**Proline iminopeptidase (NCU07415) in Neurospora crassa**

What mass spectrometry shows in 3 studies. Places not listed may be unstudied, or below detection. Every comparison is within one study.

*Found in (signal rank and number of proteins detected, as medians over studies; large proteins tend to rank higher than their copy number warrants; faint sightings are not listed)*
  mycelium: #990 of 3600 (1 study)
  conidia: #1100 of 3600 (1 study)
  cultured cells: #1700 of 3200 (2 studies, 1500 to 1800)